Nibrin (Nbn) in Rattus norvegicus

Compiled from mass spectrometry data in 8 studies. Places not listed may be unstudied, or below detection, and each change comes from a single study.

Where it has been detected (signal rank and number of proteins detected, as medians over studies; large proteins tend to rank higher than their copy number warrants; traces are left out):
• INS-1 832/13 cells [no. 1900 of 3200 (1 study)]
• liver [no. 3100 of 5200 (2 studies, 1400 to 4700)]
• NR8383 cells [no. 3500 of 6000 (1 study)]
• bone marrow mesenchymal stromal cells [no. 4000 of 7300 (1 study)]
• INS-1E cells [no. 5100 of 10000 (1 study)]
• heart primordium [no. 4300 of 7200 (1 study)]
• primitive heart tube [no. 4900 of 7100 (1 study)]

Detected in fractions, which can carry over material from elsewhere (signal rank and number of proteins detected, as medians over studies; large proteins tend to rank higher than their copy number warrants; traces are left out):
• INS-1E cells, membranes [no. 2700 of 9300 (1 study)]

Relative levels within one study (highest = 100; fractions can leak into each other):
• fractions of INS-1E cells: membranes 100, nucleus 48, whole 38, cytoplasm 5

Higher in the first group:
• 3 days of differentiation vs undifferentiated myoblasts [membrane-enriched fraction of rat L6 myoblast cell line differentiated into myotubes]: 1.6x (n=3)
• 7-day myotubes vs undifferentiated myoblasts [membrane-enriched fraction of rat L6 myoblast cell line differentiated into myotubes]: 1.6x (n=3)

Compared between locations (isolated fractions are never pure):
• cytoplasm vs total lysate [Rattus norvegicus INS-1E cells]: 9x lower (n=3)
• membrane fraction vs total lysate [Rattus norvegicus INS-1E cells]: 2.1x higher (n=3)